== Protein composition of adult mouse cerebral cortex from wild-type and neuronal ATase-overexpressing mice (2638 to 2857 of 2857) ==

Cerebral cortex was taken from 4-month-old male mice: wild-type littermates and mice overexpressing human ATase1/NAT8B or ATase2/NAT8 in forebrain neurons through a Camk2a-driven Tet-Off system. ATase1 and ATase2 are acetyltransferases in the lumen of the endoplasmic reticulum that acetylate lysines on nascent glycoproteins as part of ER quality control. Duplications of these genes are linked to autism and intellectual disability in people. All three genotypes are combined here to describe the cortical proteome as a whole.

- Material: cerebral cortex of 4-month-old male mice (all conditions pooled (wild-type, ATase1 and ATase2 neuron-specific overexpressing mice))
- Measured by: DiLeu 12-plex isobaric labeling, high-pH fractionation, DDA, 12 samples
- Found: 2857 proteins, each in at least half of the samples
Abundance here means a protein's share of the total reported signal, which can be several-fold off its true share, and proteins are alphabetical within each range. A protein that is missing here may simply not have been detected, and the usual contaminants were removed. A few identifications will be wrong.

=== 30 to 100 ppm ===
- ATP-binding cassette sub-family F member 3 (Abcf3)
- Acyl-coenzyme A thioesterase 2, mitochondrial (Acot2)
- Activin receptor type-1B (Acvr1b)
- Disintegrin and metalloproteinase domain-containing protein 10 (Adam10)
- Adenylate cyclase type 6 (Adcy6)
- Arf-GAP domain and FG repeat-containing protein 2 (Agfg2)
- Mineralization regulator ANKH (Ankh)
- Annexin A11 (Anxa11)
- Acylamino-acid-releasing enzyme (Apeh)
- Aryl hydrocarbon receptor nuclear translocator 2 (Arnt2/Arnt)
- Arylsulfatase G (Arsg)
- Splicing regulator ARVCF (Arvcf)
- Transcriptional regulator ATRX (Atrx)
- Ataxin-2 (Atxn2)
- Breast cancer anti-estrogen resistance protein 1 (Bcar1)
- Bcl-2-like protein 13 (Bcl2l13)
- Bridge-like lipid transfer protein family member 3B (Bltp3b)
- Probable cysteine--tRNA ligase, mitochondrial (Cars2)
- Caveolae-associated protein 2 (Cavin2)
- E3 ubiquitin-protein ligase CBL (Cbl)
- Coiled-coil and C2 domain-containing protein 1B (Cc2d1b)
- Coiled-coil domain-containing protein 92 (Ccdc92)
- Chromogranin-A (Chga)
- H(+)/Cl(-) exchange transporter 6 (Clcn6)
- Calmin (Clmn)
- ATP-dependent clpX-like chaperone, mitochondrial (Clpx)
- Clusterin (Clu)
- Metal transporter CNNM2 (Cnnm2/Cnnm1)
- CCR4-NOT transcription complex subunit 3 (Cnot3)
- Collagen alpha-1(I) chain (Col1a1)
- Cytoplasmic polyadenylation element-binding protein 3 (Cpeb3)
- Cleavage and polyadenylation specificity factor subunit 1 (Cpsf1)
- RNA polymerase II subunit A C-terminal domain phosphatase (Ctdp1)
- DENN domain-containing protein 10 (Dennd10)
- DENN domain-containing protein 4B (Dennd4b)
- DEP domain-containing mTOR-interacting protein (Deptor)
- ATP-dependent DNA/RNA helicase DHX36 (Dhx36)
- Protein diaphanous homolog 1 (Diaph1)
- Cytoplasmic dynein 1 light intermediate chain 2 (Dync1li2)
- Dynein light chain Tctex-type 3 (Dynlt3)
- Evolutionarily conserved signaling intermediate in Toll pathway, mitochondrial (Ecsit)
- Eukaryotic translation initiation factor 3 subunit J-A (Eif3j1/Eif3j2)
- Elongator complex protein 5 (Elp5)
- Endonuclease G, mitochondrial (Endog)
- Ephrin type-B receptor 6 (Ephb6)
- Epidermal growth factor receptor kinase substrate 8 (Eps8)
- Formin-2 (Fmn2)
- Formin-like protein 2 (Fmnl2)
- GDP-fucose protein O-fucosyltransferase 4 (Fut11)
- Tyrosine-protein kinase Fyn (Fyn)
- N-acetylgalactosamine kinase (Galk2)
- Polypeptide N-acetylgalactosaminyltransferase 16 (Galnt16)
- 1,4-alpha-glucan-branching enzyme (Gbe1)
- GRB10-interacting GYF protein 2 (Gigyf2)
- Alanine aminotransferase 1 (Gpt)
- Glutamate receptor 4 (Gria4)
- Transcription initiation factor IIB (Gtf2b)
- Huntingtin-associated protein 1 (Hap1)
- Hematopoietic lineage cell-specific protein (Hcls1)
- E3 ubiquitin-protein ligase HECW1 (Hecw1)
- Protein Hook homolog 1 (Hook1)
- Serine protease HTRA1 (Htra1)
- Integrin alpha-6 (Itga6)
- Jupiter microtubule associated homolog 1 (Jpt1)
- Potassium voltage-gated channel subfamily A member 1 (Kcna1)
- BTB/POZ domain-containing protein KCTD4 (Kctd4)
- Kinase non-catalytic C-lobe domain-containing protein 1 (Kndc1)
- Kinase suppressor of Ras 1 (Ksr1)
- Laminin subunit alpha-4 (Lama4)
- Ragulator complex protein LAMTOR1 (Lamtor1)
- Acyl-CoA:lysophosphatidylglycerol acyltransferase 1 (Lpgat1)
- Lipopolysaccharide-responsive and beige-like anchor protein (Lrba)
- E3 ubiquitin-protein ligase listerin (Ltn1)
- Leucine zipper protein 1 (Luzp1)
- Melanoma-associated antigen E1 (Magee1)
- Mitogen-activated protein kinase kinase kinase kinase 4 (Map4k4)
- Microtubule-associated serine/threonine-protein kinase 3 (Mast3)
- Transport and Golgi organization protein 1 homolog (Mia3)
- E3 ubiquitin-protein ligase MIB1 (Mib1)
- Mitochondrial dynamics protein MID51 (Mief1)
- Ubiquitin carboxyl-terminal hydrolase MINDY-1 (Mindy1)
- Membrane protein MLC1 (Mlc1)
- Malonyl-CoA decarboxylase, mitochondrial (Mlycd)
- Adenylyltransferase and sulfurtransferase MOCS3 (Mocs3)
- Multiple PDZ domain protein (Mpdz)
- Myosin-11 (Myh11)
- Cytoplasmic protein NCK2 (Nck2)
- Serine/threonine-protein kinase Nek7 (Nek7)
- NHS-like protein 3 (Nhsl3)
- Neuroligin 4-like (Nlgn4l)
- Nocturnin (Noct)
- BOS complex subunit NOMO1 (Nomo1)
- Nucleolar protein 16 (Nop16)
- Nitric oxide synthase 1 (Nos1)
- Nuclear receptor-binding protein 2 (Nrbp2)
- Nuclear mitotic apparatus protein 1 (Numa1)
- Nuclear pore glycoprotein p62 (Nup62)
- Nuclear pore complex protein Nup98-Nup96 (Nup98)
- Opioid growth factor receptor (Ogfr)
- OTU domain-containing protein 4 (Otud4)
- Palmdelphin (Palmd)
- Protein PALS1 (Pals1)
- cAMP and cAMP-inhibited cGMP 3',5'-cyclic phosphodiesterase 10A (Pde10a)
- Phosphoinositide 3-kinase regulatory subunit 4 (Pik3r4)
- E3 ubiquitin-protein ligase Praja-2 (Pja2)
- DNA-directed RNA polymerase II subunit RPB1 (Polr2a)
- DNA-directed RNA polymerase II subunit RPB2 (Polr2b)
- Serine/threonine-protein phosphatase 1 regulatory subunit 10 (Ppp1r10)
- Apoptosis-stimulating of p53 protein 1 (Ppp1r13b)
- Protein arginine N-methyltransferase 5 (Prmt5)
- U4/U6 small nuclear ribonucleoprotein Prp3 (Prpf3)
- PH and SEC7 domain-containing protein 2 (Psd2)
- Ester hydrolase C11orf54 homolog (Q91V76)
- R3H domain-containing protein 2 (R3hdm2)
- Ras-related protein Rab-31 (Rab31)
- Ral GTPase-activating protein subunit beta (Ralgapb)
- RNA-binding protein 12 (Rbm12)
- RNA-binding protein 39 (Rbm39)
- RNA-binding protein 8A (Rbm8a)
- E3 ubiquitin-protein ligase RNF31 (Rnf31)
- Deoxynucleoside triphosphate triphosphohydrolase SAMHD1 (Samhd1)
- Serine--tRNA ligase, mitochondrial (Sars2)
- Sec1 family domain-containing protein 2 (Scfd2)
- Secernin-2 (Scrn2)
- Protein adenylyltransferase SelO, mitochondrial (Selenoo)
- Splicing factor 3A subunit 3 (Sf3a3)
- SH3 domain-binding protein 1 (Sh3bp1)
- Sodium/potassium/calcium exchanger 2 (Slc24a2)
- Sorting nexin-32 (Snx32)
- Sphingosine kinase 2 (Sphk2)
- Sprouty-related, EVH1 domain-containing protein 1 (Spred1)
- Protein sprouty homolog 2 (Spry2)
- Stromal interaction molecule 2 (Stim2)
- Transcription elongation factor SPT6 (Supt6h)
- Sushi domain-containing protein 2 (Susd2)
- TBC1 domain family member 22A (Tbc1d22a)
- Torsin-1A-interacting protein 1 (Tor1aip1)
- Testis-specific Y-encoded-like protein 4 (Tspyl4)
- Protein tweety homolog 2 (Ttyh2)
- Tyrosine-protein kinase receptor TYRO3 (Tyro3)
- Ubiquitin-conjugating enzyme E2 J1 (Ube2j1)
- Ubiquitin-protein ligase E3C (Ube3c)
- Upstream-binding protein 1 (Ubp1/Tfcp2)
- Uridine-cytidine kinase 1 (Uck1)
- Ubiquitin carboxyl-terminal hydrolase 8 (Usp8)
- Vacuolar protein sorting-associated protein 52 homolog (Vps52)
- WD repeat-containing protein 54 (Wdr54)
- Pre-mRNA-splicing factor SYF1 (Xab2)
- 3'-5' RNA helicase YTHDC2 (Ythdc2)
- Zinc finger CCCH domain-containing protein 18 (Zc3h18)
- Palmitoyltransferase ZDHHC17 (Zdhhc17)
- Abscission/NoCut checkpoint regulator (Zfyve19)
- Zinc finger protein 148 (Znf148)
- Zinc finger protein 771 (Znf771)
- Zyxin (Zyx)

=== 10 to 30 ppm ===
- Ankyrin repeat- and BTB/POZ domain-containing protein 3 (Abtb3)
- Protein argonaute-3 (Ago3)
- Angiomotin-like protein 1 (Amotl1)
- Ankyrin repeat domain-containing protein 17 (Ankrd17)
- Ceramide kinase (Cerk)
- Putative lipid scramblase CLPTM1 (Clptm1)
- CREB-regulated transcription coactivator 3 (Crtc3)
- Cleavage stimulation factor subunit 2 (Cstf2)
- NADH-cytochrome b5 reductase 1 (Cyb5r1)
- Disheveled-associated activator of morphogenesis 1 (Daam1)
- Dedicator of cytokinesis protein 1 (Dock1/Dock2)
- Protein DOP1B (Dop1b)
- EH domain-binding protein 1 (Ehbp1)
- Etoposide-induced protein 2.4 (Ei24)
- Epithelial membrane protein 2 (Emp2)
- Autotaxin (Enpp2)
- Protein FAM241B (Fam241b)
- Leucine repeat adapter protein 25 (Fam89b)
- Polyphosphoinositide phosphatase (Fig4)
- Peptidyl-prolyl cis-trans isomerase FKBP5 (Fkbp5)
- GRB2-associated and regulator of MAPK protein (Garem1)
- Golgin subfamily A member 4 (Golga4)
- Inter-alpha-trypsin inhibitor heavy chain H3 (Itih3)
- Inward rectifier potassium channel 4 (Kcnj4)
- Protein ERGIC-53 (Lman1)
- Leucine-rich repeat transmembrane neuronal protein 1 (Lrrtm1)
- Cell surface glycoprotein MUC18 (Mcam)
- Mitochondrial intermediate peptidase (Mipep)
- Large ribosomal subunit protein mL40 (Mrpl40)
- Large ribosomal subunit protein mL44 (Mrpl44)
- Serine/threonine-protein kinase Nek9 (Nek9)
- Transcriptional repressor NF-X1 (Nfx1)
- Probable aminopeptidase NPEPL1 (Npepl1)
- Protein OS-9 (Os9)
- Pre-B-cell leukemia transcription factor 1 (Pbx1/Pbx4/Pbx2/…)
- High affinity cAMP-specific and IBMX-insensitive 3',5'-cyclic phosphodiesterase 8B (Pde8b)
- PH-interacting protein (Phip)
- E3 ubiquitin-protein ligase Praja-1 (Pja1)
- Phospholipase D2 (Pld2)
- Phospholipid phosphatase 3 (Plpp3)
- Serine/threonine-protein phosphatase 2A 56 kDa regulatory subunit beta isoform (Ppp2r5b)
- Protein PRRC2B (Prrc2b)
- Pumilio homolog 1 (Pum1)
- O-phosphoseryl-tRNA(Sec) selenium transferase (Sepsecs)
- Cationic amino acid transporter 2 (Slc7a2)
- Smoothelin (Smtn)
- Sprouty-related, EVH1 domain-containing protein 2 (Spred2)
- Serine/threonine-protein kinase 3 (Stk3/Stk4)
- SUN domain-containing protein 1 (Sun1)
- Synaptic vesicle 2-related protein (Svop)
- Synaptoporin (Synpr)
- Phosphatidate cytidylyltransferase, mitochondrial (Tamm41)
- Serine/threonine-protein kinase TAO3 (Taok3)
- TBC1 domain family member 9B (Tbc1d9b)
- Teneurin-3 (Tenm3)
- Transmembrane protein 9B (Tmem9b/Tmem9)
- Tensin-1 (Tns1)
- Elongation factor Ts, mitochondrial (Tsfm)
- Tau-tubulin kinase 1 (Ttbk1)
- WD repeat-containing protein 81 (Wdr81)
- Exportin-4 (Xpo4)
- Protein YIF1B (Yif1b)
- Zinc finger MYM-type protein 3 (Zmym3)

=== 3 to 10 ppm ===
- Multiple epidermal growth factor-like domains protein 10 (Megf10)
- Sodium channel protein type 1 subunit alpha (Scn1a)